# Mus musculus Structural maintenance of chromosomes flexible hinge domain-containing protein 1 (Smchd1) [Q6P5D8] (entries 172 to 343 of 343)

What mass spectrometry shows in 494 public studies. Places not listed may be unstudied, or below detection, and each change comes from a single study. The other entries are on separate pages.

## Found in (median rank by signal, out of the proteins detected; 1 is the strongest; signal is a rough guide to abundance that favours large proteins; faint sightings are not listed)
brain [rank 2200 of 6000 (20 studies, middle half 1600 to 2800)]
pancreatic cancer organoids [rank 2000 of 5100 (1 study)]
jejunum [rank 2500 of 7600 (2 studies, 2200 to 2800)]
thalamus [rank 2700 of 8800 (1 study)]
heart [rank 2000 of 4800 (8 studies, middle half 1700 to 2300)]
3T3-L1 adipocytes [rank 1300 of 2200 (1 study)]
calvarial osteoblasts [rank 2000 of 4800 (1 study)]
splenic red pulp macrophages [rank 2300 of 6400 (1 study)]
synovial fluid cells [rank 1600 of 3100 (1 study)]
glomerulus [rank 2100 of 5100 (4 studies, 1700 to 3200)]
CGR8 cells [rank 2300 of 6000 (1 study)]
lung [rank 2400 of 6300 (14 studies, middle half 1900 to 3000)]
ileum [rank 2300 of 6100 (1 study)]
visceral adipose tissue [rank 2800 of 8700 (1 study)]
cardiomyocytes [rank 2300 of 5800 (2 studies, 1700 to 2900)]
subcutaneous adipose tissue [rank 2900 of 8700 (1 study)]
small cell lung cancer cells [rank 2300 of 5700 (1 study)]
cerebral cortex [rank 2500 of 6300 (7 studies, 1100 to 3600)]
osteoclasts [rank 1800 of 3400 (1 study)]
cortical thymic epithelial cells [rank 1700 of 2900 (1 study)]
late 1-cell embryo [rank 2300 of 5200 (2 studies, 2200 to 2400)]
GT1-7 cells [rank 1900 of 3700 (1 study)]
kidney [rank 2400 of 5800 (13 studies, middle half 2200 to 3300)]
hippocampus [rank 2500 of 6000 (11 studies, middle half 2000 to 2800)]
alveolar type 2 cells [rank 2000 of 3700 (1 study)]
muscle [rank 2000 of 3500 (1 study)]
late 2-cell embryo [rank 2400 of 5200 (2 studies, 2300 to 2500)]
NCU10K cells [rank 2000 of 3600 (1 study)]
brown adipose tissue [rank 2600 of 6000 (3 studies, 2000 to 3300)]
skeletal muscle [rank 2400 of 5100 (4 studies, 1500 to 3000)]
hepatocytes [rank 2800 of 7100 (2 studies, 2300 to 3400)]
pancreatic cancer cells [rank 2900 of 7100 (1 study)]
bone marrow-derived dendritic cells [rank 1900 of 3200 (1 study)]
intestine [rank 2700 of 6000 (4 studies, 1500 to 4300)]
MII oocytes [rank 2500 of 5200 (2 studies, 2200 to 2800)]
pericytes [rank 2500 of 5000 (1 study)]
hippocampal CA pyramidal cell layer [rank 2200 of 3800 (1 study)]
distal colon [rank 2800 of 6000 (1 study)]
liver [rank 3000 of 6500 (23 studies, middle half 2400 to 3600)]
striatum [rank 3100 of 7200 (4 studies, 860 to 4100)]
intestinal epithelial cells [rank 3200 of 7300 (1 study)]
pancreas [rank 3300 of 7900 (1 study)]
oocytes [rank 2300 of 3700 (3 studies, 600 to 2300)]
full-grown oocytes [rank 2400 of 4200 (1 study)]
proximal colon [rank 2900 of 5900 (1 study)]
gastric epithelial cells [rank 2500 of 4400 (1 study)]
back skin [rank 2300 of 3600 (1 study)]
small intestine [rank 3000 of 6000 (2 studies, 2800 to 3100)]
Hoxb8-derived macrophages [rank 2800 of 5100 (2 studies, 2700 to 2900)]
forepaw [rank 2300 of 3500 (1 study)]
cortical cultures (Mus musculus with Human alphaherpesvirus 1) [rank 2500 of 4100 (1 study)]
epididymal white adipose tissue [rank 3200 of 6200 (3 studies, 2600 to 3300)]
small intestine epithelium [rank 2800 of 4900 (1 study)]
quadriceps muscle [rank 2600 of 4000 (1 study)]
paw skin [rank 3400 of 6900 (2 studies, 3000 to 3900)]
prefrontal cortex [rank 3200 of 6200 (3 studies, 1900 to 3300)]
dorsal root ganglion [rank 3900 of 8800 (2 studies, 3600 to 4200)]
peritoneal macrophages [rank 3400 of 6800 (1 study)]
cultured microglia [rank 3500 of 7000 (1 study)]
diaphragm [rank 3300 of 6100 (1 study)]
adipose tissue [rank 3400 of 6500 (1 study)]
left atrium [rank 3200 of 5300 (2 studies)]
primary neurons [rank 4200 of 9200 (1 study)]
right atrium [rank 3300 of 5500 (2 studies)]
left ventricle [rank 3200 of 4900 (3 studies, 3200 to 3900)]
sciatic nerve [rank 3900 of 7000 (3 studies, 2100 to 4000)]
hippocampal neurons [rank 4000 of 7300 (2 studies, 3500 to 4600)]
right ventricle [rank 3400 of 5100 (1 study)]
aorta [rank 3300 of 4800 (1 study)]
spinal cord [rank 4000 of 6900 (1 study)]
stomach [rank 4400 of 7700 (3 studies, 2300 to 4500)]
kidney tubules [rank 3800 of 5600 (1 study)]
mast cells [rank 4300 of 6600 (1 study)]
hypothalamus [rank 4500 of 7100 (2 studies, 4100 to 4900)]
large intestine [rank 4600 of 7300 (1 study)]

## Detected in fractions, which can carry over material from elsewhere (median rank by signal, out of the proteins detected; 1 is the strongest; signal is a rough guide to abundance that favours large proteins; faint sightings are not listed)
forebrain excitatory neurons, nucleus [rank 57 of 2100 (1 study)]
embryonic stem cells, nuclear extract [rank 180 of 3200 (2 studies, 140 to 220)]
epiblast stem cells, chromatin [rank 220 of 4000 (1 study)]
leptotene/zygotene spermatocytes, chromatin [rank 150 of 1700 (1 study)]
brain, pericentric heterochromatin [rank 200 of 2800 (1 study)]
early differentiated embryonic stem cells, chromatin [rank 250 of 4200 (1 study)]
embryonic fibroblasts, chromatin gradient fraction 2 [rank 200 of 1900 (1 study)]
liver, pericentric heterochromatin [rank 350 of 2100 (1 study)]
pachytene/diplotene/diakinesis spermatocytes, chromatin [rank 360 of 2000 (1 study)]
pancreas, soluble fraction [rank 510 of 4000 (1 study)]
J774 macrophages, light membranes [rank 460 of 3100 (1 study)]
SCLC cells, extracellular vesicles [rank 400 of 2300 (1 study)]
embryonic stem cells, chromatin [rank 490 of 3400 (6 studies, 280 to 760)]
pluripotent stem cells, chromatin [rank 640 of 5600 (1 study)]
heart left ventricle, soluble fraction [rank 660 of 5500 (1 study)]
liver, nucleus [rank 560 of 2800 (1 study)]
brain, nucleus [rank 590 of 3100 (1 study)]
cerebral cortex, synaptoneurosomes [rank 1000 of 8600 (1 study)]
embryonic stem cells, nucleus [rank 720 of 4200 (3 studies, 240 to 1500)]
C2C12 cells, nucleus [rank 880 of 5800 (1 study)]
T-cell blasts, T-cell immunological synaptosomes [rank 700 of 3300 (1 study)]
embryonic stem cells, mitotic chromosomes [rank 710 of 3100 (1 study)]
retina outer nuclear layer, outer nuclear layer [rank 950 of 3200 (1 study)]
stem cells, chromatin [rank 1200 of 4600 (1 study)]
bone marrow, membranes [rank 2100 of 8500 (1 study)]

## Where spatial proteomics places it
chromatin [kidney, liver, E14TG2a cells]
nucleus [liver, RAW264.7 cells]

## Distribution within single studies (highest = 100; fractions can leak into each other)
microglia 100, BV-2 cells 33, cultured microglia 16
skeletal muscle 100, bone marrow 27, spleen 20, small intestine 13, down to liver 6
dorsal spinal cord 100, dorsal root ganglion 37, paw skin 30, sciatic nerve 28
fractions of neural stem cells: nucleus 100, whole 21, cytosol 13
fractions of 4T1 cells: small extracellular vesicles 100, motile vesicles 38, large extracellular vesicles 36, blebbisomes 32, down to 2800 g pellet 17

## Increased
8-cell embryo vs 4-cell embryo [mouse oocytes and preimplantation embryos]: 1.7x (n=3)
blastocyst vs full-grown oocyte [blastocysts from C57BL/6J female x PWK/PhJ male mice, cultured in vitro from 8-cell embryos vs full-grown oocytes of C57BL/6J female mice]: 4.2x (n=2)
diet-induced obesity (high-fat diet) vs normal chow control [brown adipose tissue of adult male C57BL/6J mice]: 1.6x (n=6)
72 h of epiblast-like cell induction vs untreated [mouse embryonic stem cells (E14TG2a) differentiated towards epiblast-like cells]: 1.7x (n=4)
sepsis-associated acute kidney injury vs sepsis without kidney injury, both 24 h after LPS [kidney of adult male C57BL/6 mice]: 1.8x (n=6)
CDAHFD vs regular chow [liver of mice]: 1.7x (n=6)
CCl4 vs olive oil control [liver of male C57BL/6 mice]: 1.4x (n=3)
4F mini-oocytes (day 21) vs in vivo fully grown oocytes [oocyte-like cells (mini-oocytes) induced in culture from mouse embryonic stem cells vs fully grown oocytes collected from ovaries of mice]: 2.1x (n=3)
Padi6 homozygous knockout vs Padi6 heterozygous [germinal vesicle oocytes of Padi6 mutant mice]: 1.7x (n=3)

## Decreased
anti-IgM + IL-4 (40 h) vs naive [B cells purified from lymph nodes of adult C57BL/6 mice]: 1.5x (n=3)
Compound 27 Elovl1 inhibitor (7 days) vs vehicle [membrane fraction of bone marrow cells from INR leukemic mice co-cultured with bone marrow endothelial cells]: 2.3x (n=3)
4 weeks vs 1 week of age [brain of C57BL/6J mice]: 1.8x (n=9)
CD3/CD28 activation for 24 h vs non-stimulated, empty vector [primary CD4+ T cells from mice transduced with an empty vector]: 1.6x (n=4)
CD3/CD28 activation for 48 h vs non-stimulated, empty vector [primary CD4+ T cells from mice transduced with an empty vector]: 1.9x (n=4)
C. rodentium-attached vs non-attached cells, wild-type infection at 6 dpi [EpCAM+ colonic epithelial cells sorted from distal colon of C57BL/6 mice]: 1.4x (n=3)
differentiated enterocyte-like state (Wnt inhibition with IWP-2) vs crypt-like state (Wnt stimulation with CHIR99021) [mini-gut organoids grown from mouse Lgr5+ intestinal stem cells in Matrigel]: 1.8x (n=3)
differentiated (Wnt inhibition, IWP-2) vs crypt-like (Wnt stimulation, CHIR99021) [mini-gut organoids grown in Matrigel from mouse Lgr5+ intestinal stem cells]: 1.8x (n=3)
4 weeks vs 1 week of age [kidney of C57BL/6J mice]: 2.1x (n=10)
NPLC0393 vs no NPLC0393, both with CCl4 [liver of male C57BL/6 mice]: 1.3x (n=3)
4 weeks vs 1 week of age [liver of C57BL/6J mice]: 1.6x (n=10)
32 °C vs 37 °C, both in 350 mOsm/l medium [quiescent primary lung fibroblasts from mice, grown to confluence in culture]: 1.3x (n=2)
IL-4 vs untreated [cultured primary mouse mast cells]: 1.6x (n=4)
IgE and IL-4 vs untreated [cultured primary mouse mast cells]: 2.1x (n=4)
monocytic MDSC vs TAM [purified monocytic myeloid-derived suppressor cells differentiated ex vivo from bone marrow of C57BL/6 mice vs ex vivo differentiated bone marrow-derived myeloid cells of C57BL/6 mice cultured in B16F0-MCSF conditioned medium]: 6.2x (n=3)
P0 vs E17 [neocortex lysate of CD-1 mice]: 1.7x (n=3)
valinomycin vs vehicle [mouse NIH-3T3 fibroblasts]: 2.3x (n=3)
postnatal day 5 vs day 2 [oocytes isolated from mouse ovaries]: 4.8x (n=6)
beta-cell Vps41 knockout vs floxed control [pancreatic islets of female mice]: 1.6x (n=3)
cold (5 °C) vs thermoneutral (30 °C), 3 weeks [subcutaneous white adipose tissue of male C57BL/6J mice]: 1.5x (n=5)

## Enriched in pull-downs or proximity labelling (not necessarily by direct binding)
HA-IKZF1 wild-type pull-down vs control cells pull-down [anti-HA pull-downs from mouse B3 pre-B cells]: 13x (n=3)
MECP2 BioID pull-down vs luciferase BioID control [BioID streptavidin pull-downs from cultured mouse cortical neurons]: 4.5x (n=3)
EdU pulse vs DMSO control, harvested immediately [streptavidin pull-downs of EdU-labelled DNA-bound proteins from murine polyomavirus-infected C57 mouse embryonic fibroblasts]: 58x (n=5)
EdU pulse-chase (2 h) vs DMSO control with 2 h chase [streptavidin pull-downs of EdU-labelled DNA-bound proteins from murine polyomavirus-infected C57 mouse embryonic fibroblasts]: 52x (n=5)
CBX1 reader-BASU pull-down vs nuclear BASU alone [streptavidin pull-downs of nuclear lysates from mouse embryonic stem cells expressing BASU-tagged constructs]: 3.6x (n=4)
CBX7 reader-BASU pull-down vs nuclear BASU alone [streptavidin pull-downs of nuclear lysates from mouse embryonic stem cells expressing BASU-tagged constructs]: 2.3x (n=4)
MBD1 MBD reader-BASU pull-down vs nuclear BASU alone [streptavidin pull-downs of nuclear lysates from mouse embryonic stem cells expressing BASU-tagged constructs]: 2.7x (n=4)
H3K9me3-targeted ProtA-Turbo vs IgG-targeted control, in Suv39h wild-type cells [streptavidin pull-downs after antibody-targeted ProtA-Turbo biotinylation in mouse embryonic stem cells]: 4.1x (n=2)
H3K9me3-targeted ProtA-Turbo vs IgG-targeted control, in Suv39h1/2 double knockout cells [streptavidin pull-downs after antibody-targeted ProtA-Turbo biotinylation in mouse embryonic stem cells]: 2.6x (n=3)
full-length ZFP57-TurboID pull-down vs TurboID alone [streptavidin pull-downs of biotinylated proteins from nuclei of mouse embryonic stem cells]: 8.5x (n=4)
Flag-SUZ12-L pull-down vs untagged Suz12 knockout [anti-FLAG pull-downs from nuclear extracts of mouse embryonic stem cells]: quantified only in SUZ12-L rescue (n=3)
MCM2-TurboID pull-down vs control [streptavidin pull-downs of biotinylated proteins from S-phase synchronized mouse NIH3T3 cells]: 15x (n=2)
POLE3-TurboID pull-down vs control [streptavidin pull-downs of biotinylated proteins from S-phase synchronized mouse NIH3T3 cells]: 21x (n=2)
POLE4-TurboID pull-down vs control [streptavidin pull-downs of biotinylated proteins from S-phase synchronized mouse NIH3T3 cells]: 2.8x (n=2)
HA-Nur77 pull-down vs GFP control pull-down, without LPS [anti-HA RIME pull-downs from formaldehyde-crosslinked mouse RAW264.7 macrophages with doxycycline-inducible expression]: 3.2x (n=4)

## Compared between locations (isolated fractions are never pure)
MoVes vs small EVs [extracellular vesicles from mouse 4T1 breast cancer cells]: 2.3x lower (n=3)
brain capillary fraction vs whole brain lysate [Mus musculus]: 1.8x higher (n=4)
isolated brain endothelial cells vs full brain tissue [Mus musculus]: 9.5x higher (n=4)
cerebellum vs hippocampus, males [Mus musculus synaptic membranes]: 1.8x lower (n=4)
cerebellum vs frontal cortex [Mus musculus]: 1.6x higher (n=8)
dentate gyrus granule cells vs CA pyramidal cells [Mus musculus]: 3x higher (n=2)
dorsal spinal cord vs dorsal root ganglia [Mus musculus]: 2.7x higher (n=6)
nuclear extract vs cytosolic fraction [fractions of E14 mouse embryonic stem cells]: 58x higher (n=2)
villi vs crypts, both pair-fed [Mus musculus]: 1.8x lower (n=7)
kidney vs liver, ZT4 [Mus musculus nuclear extract]: 1.7x lower (n=3)
nucleus vs whole cell input [mouse neural stem cells]: 4.9x higher (n=4)
nucleus vs cytosol [mouse neural stem cells]: 7.4x higher (n=4)
pDC vs cDC1 [Mus musculus]: 1.6x lower (n=4)
outer nuclear layer vs photoreceptor segments, in control mice [Mus musculus]: 3.2x higher (n=6)
TIS vs parental cell lysate [Mus musculus T-cell blasts]: 1.5x lower (n=3)
exosomes vs parental cell lysate [Mus musculus T-cell blasts]: 5x lower (n=3)

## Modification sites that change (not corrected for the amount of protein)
S1922 phosphorylation (Q6P5D8): HBSS starvation (1 h) vs fed DMEM, in ULK1-re-expressing cells [ULK1/ULK2 double knockout mouse embryonic fibroblasts]: 1.6x lower (n=5)
S1975 phosphorylation (Q6P5D8): pilocarpine-induced status epilepticus vs mock treatment, both 4 h after, diazepam given to both [hippocampus of adult male C57BL/6N mice]: 1.4x higher (n=4)
S7 phosphorylation (Q6P5D8): etoposide (0.5 µM, 4 h) vs untreated [mouse embryonic stem cells grown in SILAC medium]: 4.2x higher (n=2)
S755 phosphorylation (Q6P5D8): EPO vs untreated, wild-type JAK2 [mouse Ba/F3 pro-B cells expressing JAK2]: 3.2x higher (n=4)
T1936 phosphorylation (Q6P5D8): HBSS starvation (1 h) vs fed DMEM, in ULK1-re-expressing cells [ULK1/ULK2 double knockout mouse embryonic fibroblasts]: 1.9x lower (n=5)